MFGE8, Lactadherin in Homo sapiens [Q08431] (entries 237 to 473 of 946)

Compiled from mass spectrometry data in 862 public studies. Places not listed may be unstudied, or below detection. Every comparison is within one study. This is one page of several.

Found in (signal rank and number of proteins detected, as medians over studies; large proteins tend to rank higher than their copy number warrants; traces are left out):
• H4 cells [rank 2100 of 5100 (1 study)]
• exocrine pancreas parenchyma [rank 2300 of 5900 (1 study)]
• MOLM-13 cells [rank 1800 of 3800 (1 study)]
• left atrial appendage [rank 1400 of 2200 (1 study)]
• keratinocytes [rank 1900 of 4000 (3 studies, 1400 to 2400)]
• MDA-MB-231 cells [rank 2300 of 5900 (14 studies, middle half 1500 to 3200)]
• WaGa cells (Homo sapiens with Merkel cell polyomavirus) [rank 1900 of 4200 (1 study)]
• LOUCY cells [rank 1800 of 3600 (1 study)]
• skin organoid epidermis [rank 2500 of 7100 (1 study)]
• Caco-2 cells (Homo sapiens with Severe acute respiratory syndrome coronavirus 2) [rank 2100 of 5100 (4 studies, 1600 to 2600)]
• lung tumor [rank 2100 of 4700 (5 studies, 1500 to 3800)]
• lymph node [rank 1400 of 2000 (1 study)]
• intracellular in epithelial cells (Pseudomonas aeruginosa with Homo sapiens) [rank 2000 of 4200 (1 study)]
• C-28/I2 cells [rank 1900 of 3800 (1 study)]
• vertebra [rank 2300 of 5700 (1 study)]
• tonsil [rank 2200 of 5000 (1 study)]
• right ventricle myocardium [rank 1600 of 2600 (1 study)]
• NT2 cells [rank 2400 of 6100 (2 studies, 1400 to 3400)]
• liver endothelial cells [rank 2900 of 8400 (1 study)]
• urinary bladder [rank 2100 of 4600 (1 study)]
• iPSC-derived astrocytes (Homo sapiens with JC polyomavirus) [rank 2700 of 7600 (1 study)]
• stem cell-derived islets [rank 2100 of 4700 (1 study)]
• hESC-derived organoids [rank 2700 of 7200 (1 study)]
• vertebra bone marrow [rank 2300 of 5400 (1 study)]
• exocrine pancreas [rank 2600 of 6700 (1 study)]
• A673 cells [rank 2400 of 5900 (2 studies, 1400 to 3500)]
• stratum corneum [rank 1900 of 3500 (1 study)]
• subcutaneous adipose tissue [rank 2200 of 4800 (2 studies, 1900 to 2500)]
• ovary [rank 1900 of 3600 (2 studies, 470 to 3400)]
• iPSC-derived neurons [rank 2700 of 6900 (5 studies, 1600 to 3100)]
• germinal vesicle oocytes [rank 2500 of 6000 (1 study)]
• proximal tubular epithelial cells [rank 2600 of 6400 (1 study)]
• HFFF-TERT fibroblasts (Homo sapiens with human cytomegalovirus) [rank 2500 of 5800 (1 study)]
• TIG-3 cells [rank 2700 of 6700 (1 study)]
• nasal mucosa [rank 2100 of 4000 (1 study)]
• H460 cells [rank 2700 of 6500 (1 study)]
• bone marrow stromal stem cells [rank 2000 of 3700 (1 study)]
• pancreatic β-like cell spheroids [rank 1600 of 2400 (1 study)]
• olfactory neuroepithelial cells [rank 1800 of 2900 (1 study)]
• SK-MEL-2 cells [rank 2700 of 6600 (1 study)]
• U-87 MG cells [rank 2500 of 5700 (2 studies, 1400 to 3700)]
• kidney cortex [rank 2700 of 6200 (1 study)]
• SK-HEP-1 cells [rank 2100 of 3600 (1 study)]
• cortical organoids [rank 2400 of 4800 (3 studies, 2200 to 2700)]
• neural stem cells [rank 3200 of 8400 (2 studies, 2800 to 3500)]
• skeletal muscle myotubes [rank 2000 of 3300 (1 study)]
• SK-OV-3 cells [rank 2400 of 4900 (1 study)]
• iPSC-derived neuronal cells [rank 3000 of 7600 (1 study)]
• Caco-2 cells [rank 2400 of 4900 (4 studies, 560 to 2800)]
• CuFi-5 cells [rank 2100 of 3700 (1 study)]
• cytotrophoblast progenitor cells [rank 1900 of 2900 (1 study)]
• placental villi (Homo sapiens with Zika virus) [rank 2000 of 3200 (1 study)]
• melanoma tumor [rank 1800 of 2700 (1 study)]
• ARPE-19 cells [rank 2900 of 6600 (2 studies, 2500 to 3300)]
• KGN cells [rank 2400 of 4600 (2 studies, 2300 to 2500)]
• brain microvascular endothelial cells [rank 2500 of 5100 (2 studies, 2100 to 2900)]
• NCI-H929 cells [rank 3300 of 8500 (1 study)]
• A549 cells (Homo sapiens with Severe acute respiratory syndrome coronavirus 2) [rank 2800 of 6000 (2 studies, 2500 to 3100)]
• NCI-H838 cells [rank 2000 of 3100 (1 study)]
• colon [rank 2500 of 4800 (3 studies, 1400 to 2800)]
• synovial membrane [rank 3000 of 7000 (1 study)]
• pelvis bone marrow [rank 2700 of 5500 (1 study)]
• 2102Ep cells [rank 2100 of 3200 (1 study)]
• OVCAR-3 cells [rank 3400 of 8700 (2 studies, 3300 to 3600)]
• MCF-7 cells [rank 3100 of 6900 (5 studies, 2300 to 4100)]
• 293T cells [rank 2100 of 3200 (1 study)]
• A549-ACE2 cells (Homo sapiens with Severe acute respiratory syndrome-related coronavirus) [rank 2800 of 5700 (1 study)]
• placental villi [rank 2100 of 3200 (1 study)]
• UPMD2 cells [rank 2100 of 3200 (1 study)]
• medulloblastoma [rank 3300 of 7700 (2 studies, 2100 to 4500)]
• K562 cells [rank 3100 of 6900 (14 studies, middle half 2600 to 3700)]
• iPSC-derived midbrain dopaminergic neurons [rank 3100 of 6800 (2 studies, 2600 to 3700)]
• blood outgrowth endothelial cells [rank 3500 of 8300 (1 study)]
• kidney organoids [rank 2300 of 3800 (2 studies, 2300 to 2400)]
• A549-ACE2 cells (Homo sapiens with Severe acute respiratory syndrome coronavirus 2) [rank 2900 of 5700 (1 study)]
• AC16 cells (Homo sapiens with Severe acute respiratory syndrome coronavirus 2) [rank 2500 of 4400 (1 study)]
• iPSC-derived cortical neurons [rank 2900 of 5500 (2 studies, 2000 to 3700)]
• ovarian tumor [rank 3300 of 7300 (3 studies, 3000 to 3400)]
• neural progenitor cells [rank 3400 of 7500 (2 studies, 1900 to 4900)]
• oral squamous cell carcinoma [rank 2700 of 4600 (1 study)]
• colorectal tumor [rank 3100 of 6100 (3 studies, 2300 to 3400)]
• A549 cells (Homo sapiens with Influenza A virus) [rank 3000 of 5600 (3 studies, 2900 to 5200)]
• KARPAS-45 cells [rank 2300 of 3400 (1 study)]
• brainstem [rank 2500 of 4000 (1 study)]
• MelJuSo cells [rank 3300 of 6700 (1 study)]
• RD cells [rank 3500 of 7700 (2 studies, 2900 to 4200)]
• Calu-3 cells [rank 3500 of 7400 (1 study)]
• BT40 cells [rank 2700 of 4600 (1 study)]
• BJ-5ta cells [rank 3200 of 6400 (1 study)]
• limbal epithelial stem cells [rank 2600 of 4100 (1 study)]
• U2OS cells [rank 3300 of 6700 (9 studies, middle half 1700 to 4000)]
• SNU-387 cells [rank 3200 of 6300 (2 studies, 1100 to 5300)]
• intestinal epithelial cell monolayers [rank 3000 of 5500 (1 study)]
• Calu-3 cells (Homo sapiens with Severe acute respiratory syndrome coronavirus 2) [rank 3500 of 7400 (1 study)]
• DLD-1 cells [rank 3900 of 8900 (3 studies, 3600 to 4600)]
• pancreatic islets [rank 3100 of 5800 (2 studies, 2500 to 3800)]
• HCCLM3 cells [rank 3100 of 5800 (1 study)]
• PNT1A cells [rank 3000 of 5300 (1 study)]
• enteroids [rank 3300 of 6300 (1 study)]
• MM.1S cells [rank 3400 of 6800 (5 studies, 2500 to 4600)]
• embryoid bodies [rank 3500 of 7200 (1 study)]
• OECM-1 cells [rank 3400 of 6700 (1 study)]
• patient-derived glioblastoma cells [rank 2700 of 4100 (1 study)]
• JHOC-5 cells [rank 3500 of 6900 (2 studies, 3100 to 3900)]
• lung microvascular endothelial cells [rank 2900 of 4600 (1 study)]
• RCC4 cells [rank 3400 of 6300 (1 study)]
• renal proximal tubular epithelial cells [rank 3700 of 7500 (1 study)]
• LS174T cells [rank 3300 of 6000 (1 study)]
• A549 cells [rank 3500 of 6900 (18 studies, middle half 2600 to 4600)]
• A549 cells (Homo sapiens with Human adenovirus C serotype 5) [rank 3200 of 5600 (1 study)]
• skin tumor [rank 3500 of 6500 (1 study)]
• Hs 578T cells [rank 3200 of 5500 (1 study)]
• 2-cell embryo [rank 3400 of 6100 (1 study)]
• HT-1080 cells [rank 3500 of 6500 (2 studies, 1800 to 5200)]
• T-ALL cells [rank 3700 of 7500 (1 study)]
• Flp-In 293 cells [rank 3800 of 7700 (1 study)]
• rectal cancer [rank 2800 of 4000 (1 study)]
• adrenal gland [rank 3500 of 6300 (3 studies, 2300 to 3700)]
• pancreatic stellate cells [rank 2800 of 4200 (1 study)]
• AC16 cells [rank 3500 of 6500 (2 studies, 3300 to 3800)]
• Huh7 cells (Homo sapiens with Severe acute respiratory syndrome coronavirus 2) [rank 2800 of 4200 (1 study)]
• HEK293T cells [rank 3700 of 7100 (9 studies, middle half 3400 to 4900)]
• AGS cells [rank 3500 of 6500 (2 studies, 3400 to 3700)]
• WM239A cells [rank 3800 of 7200 (1 study)]
• renal proximal tubular epithelial cells (Homo sapiens with BK polyomavirus) [rank 3900 of 7500 (1 study)]
• HUVEC [rank 3900 of 7500 (4 studies, 3200 to 4800)]
• MOLT-4 cells [rank 3500 of 6100 (1 study)]
• skeletal muscle [rank 2900 of 4200 (3 studies, 1900 to 3200)]
• GAMG cells [rank 3800 of 7000 (2 studies, 2400 to 5100)]
• brain [rank 3600 of 6300 (1 study)]
• microglia [rank 3800 of 7200 (1 study)]
• A549-ACE2 cells [rank 3500 of 6000 (2 studies, 2600 to 4400)]
• endothelial colony forming cells [rank 4100 of 8300 (1 study)]
• aortic endothelial cells [rank 3600 of 6100 (2 studies, 2200 to 5000)]
• hCMEC/D3 cells [rank 3400 of 5500 (2 studies, 1800 to 5000)]
• Jurkat cells [rank 3800 of 7000 (8 studies, middle half 3400 to 4300)]
• HCT116 cells [rank 3800 of 7000 (4 studies, 2700 to 5500)]
• transplanted colon organoids [rank 3800 of 6700 (1 study)]
• DU145 cells [rank 3600 of 6200 (2 studies, 3200 to 4000)]
• lung endothelial cells [rank 4200 of 8500 (1 study)]
• SKOV3-IP1 cells [rank 3700 of 6300 (1 study)]
• TT cells [rank 4200 of 8100 (1 study)]
• urothelial cells (Homo sapiens with BK polyomavirus) [rank 4000 of 7500 (1 study)]
• U251 cells [rank 3400 of 5200 (1 study)]
• cultured cancer cells [rank 4300 of 8300 (1 study)]
• iPSC-derived neural cells [rank 4300 of 8300 (1 study)]
• iPSC-derived dopaminergic neurons [rank 4400 of 8800 (1 study)]
• HAP1 cells [rank 4000 of 7200 (7 studies, 2600 to 5800)]
• liver sinusoidal endothelial cells [rank 3900 of 6800 (1 study)]
• CD4+ T cells [rank 4200 of 7700 (1 study)]
• head and neck squamous cell carcinoma tumor [rank 4600 of 9200 (1 study)]
• LPS141 cells [rank 3900 of 6600 (1 study)]
• iPSC-derived myoblasts [rank 3600 of 5700 (1 study)]
• SCaBER cells [rank 3500 of 5400 (1 study)]
• HEK293 cells [rank 4100 of 7200 (15 studies, middle half 3000 to 4500)]
• glioma stem cells [rank 4400 of 8500 (2 studies, 4100 to 4800)]
• NIH:OVCAR-3 cells [rank 3400 of 4900 (1 study)]
• urothelial cells [rank 4200 of 7500 (1 study)]
• SW480 cells [rank 3800 of 6100 (2 studies, 3400 to 4200)]
• umbilical vein endothelial cells [rank 3600 of 5500 (2 studies)]
• 1321N1 cells [rank 5100 of 11000 (1 study)]
• A375 cells [rank 4100 of 7100 (2 studies, 2600 to 5700)]
• pelvis [rank 3600 of 5400 (1 study)]
• Hep3B2.1-7 cells [rank 4000 of 6600 (1 study)]
• HT-29 cells [rank 4700 of 9100 (3 studies, 2500 to 4800)]
• SNU-423 cells [rank 4000 of 6600 (1 study)]
• colon organoids [rank 4100 of 6800 (1 study)]
• MCF10A cells [rank 4500 of 8300 (2 studies, 4500 to 4600)]
• medulloblastoma tumor [rank 4500 of 8300 (1 study)]
• T-REx-293 cells [rank 4700 of 8900 (1 study)]
• PC-3 cells [rank 4100 of 6500 (2 studies, 2000 to 6100)]
• BT-20 cells [rank 4000 of 6000 (2 studies, 2600 to 5300)]
• dermal microvascular endothelial cells [rank 4100 of 6500 (1 study)]
• cardiac endothelial cells [rank 4800 of 8400 (1 study)]
• TEX cells [rank 4300 of 6800 (1 study)]
• SH-SY5Y cells [rank 4500 of 7500 (8 studies, middle half 3700 to 4800)]
• NALM-6 cells [rank 4800 of 8100 (1 study)]
• tumor [rank 4300 of 6200 (1 study)]
• cerebral cortex [rank 4200 of 6100 (2 studies, 3700 to 4700)]
• iPSC-derived macrophages [rank 5200 of 9100 (1 study)]
• SUM159PT cells [rank 4400 of 6400 (3 studies, 3300 to 4500)]
• OPM-2 cells [rank 4900 of 8100 (1 study)]
• A549-hACE2 cells [rank 4500 of 6700 (1 study)]
• SK-MEL-147 cells [rank 4900 of 8000 (1 study)]
• JJN-3 cells [rank 5100 of 8400 (1 study)]
• A549-hACE2 cells (Homo sapiens with Severe acute respiratory syndrome coronavirus 2) [rank 4600 of 6700 (1 study)]
• trophectoderm-like cells [rank 5200 of 8600 (1 study)]
• KBM-7 cells [rank 5000 of 7500 (1 study)]
• Huh7 cells [rank 5200 of 8200 (3 studies, 4700 to 5300)]
• T47D cells [rank 4800 of 6900 (1 study)]
• HepG2 cells [rank 5200 of 8200 (3 studies, 3800 to 5600)]
• GSC456 glioblastoma stem cells [rank 4800 of 7000 (1 study)]
• pancreatic neuroendocrine neoplasm [rank 4900 of 7000 (1 study)]
• MEL202 R625G-DEG cells [rank 5200 of 7900 (1 study)]
• brain endothelial cells [rank 5500 of 8500 (1 study)]
• HEK293 Flp-In cells [rank 5600 of 8400 (1 study)]
• SU.86.86 cells [rank 5400 of 7900 (1 study)]
• MDA-MB-468 cells [rank 6300 of 11000 (1 study)]
• NCI-H660 cells [rank 5900 of 9500 (1 study)]
• kidney endothelial cells [rank 5600 of 8500 (1 study)]
• prefrontal cortex [rank 5700 of 8500 (1 study)]
• LS180 cells [rank 7200 of 11000 (1 study)]

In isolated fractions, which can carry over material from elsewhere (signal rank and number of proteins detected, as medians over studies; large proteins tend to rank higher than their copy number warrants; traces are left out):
• PANC-1 cells, extracellular vesicles [rank 2 of 2500 (1 study)]
• LAPC-4 cells, extracellular vesicles [rank 3 of 5600 (1 study)]
• SK-MEL-147 cells, extracellular vesicles [rank 1 of 500 (1 study)]
• glioma cells, extracellular vesicles [rank 4 of 980 (1 study)]
• OMM2.5 cells, extracellular vesicles [rank 8 of 1600 (1 study)]
• MRC-5 cells, extracellular vesicles [rank 6 of 860 (2 studies, 3 to 9)]
• C91/PL cells, virions (Homo sapiens with Human T-lymphotropic virus 1) [rank 17 of 2100 (1 study)]
• MT-2 cells, extracellular vesicles (Homo sapiens with human T-lymphotropic virus 1) [rank 9 of 570 (1 study)]
• milk, extracellular vesicles [rank 5 of 140 (1 study)]
• H522 cells, culture medium [rank 16 of 1300 (1 study)]
• iPSC-derived astrocytes, extracellular vesicles [rank 29 of 3600 (1 study)]
• MDA-MB-231 cells, extracellular vesicles [rank 17 of 1200 (9 studies, middle half 10 to 30)]
• ARPE-19 cells, extracellular vesicles [rank 21 of 1700 (1 study)]
• HEK293T cells, extracellular vesicles [rank 28 of 2300 (4 studies, 20 to 29)]
• skin fibroblasts, extracellular vesicles [rank 13 of 520 (1 study)]
• placental mesenchymal stromal cells, extracellular vesicles [rank 19 of 880 (1 study)]
• iPSC-derived astrocytes, extracellular vesicles (Homo sapiens with JC polyomavirus) [rank 39 of 3600 (1 study)]
• Expi293F cells, extracellular vesicles [rank 40 of 2900 (1 study)]
• HEK293 cells, extracellular vesicles [rank 23 of 770 (1 study)]
• fibroblasts, virions (human cytomegalovirus with Homo sapiens) [rank 17 of 400 (1 study)]
• aorta, whole extract [rank 31 of 1200 (1 study)]
• 786-O cells, extracellular vesicles [rank 24 of 690 (1 study)]
• ASC52telo cells, extracellular vesicles [rank 56 of 3700 (1 study)]
• breast fibroblasts, extracellular vesicles [rank 32 of 1100 (1 study)]
• mesenchymal stromal cells, extracellular vesicles [rank 46 of 2200 (1 study)]
• aorta, anion exchange late peak [rank 34 of 1200 (1 study)]
• virions (Human betaherpesvirus 5 with Homo sapiens) [rank 48 of 2300 (2 studies, 45 to 50)]
• trophectoderm stem cells, extracellular vesicles [rank 51 of 2300 (1 study)]
• carotid atherosclerotic plaque, extracellular vesicles [rank 34 of 980 (2 studies, 21 to 47)]
• amniotic fluid, extracellular vesicles [rank 64 of 3400 (3 studies, 63 to 94)]
• H1299 cells, extracellular vesicles [rank 29 of 640 (1 study)]
• HIPEC cells, extracellular vesicles (Homo sapiens with Human betaherpesvirus 5) [rank 59 of 2300 (1 study)]
• brain microvascular endothelial cells, extracellular vesicles (Homo sapiens with Escherichia coli) [rank 45 of 1200 (1 study)]
• MCF10A cells, extracellular vesicles [rank 38 of 820 (4 studies, 1 to 120)]
• aorta, anion exchange early peak [rank 51 of 1200 (1 study)]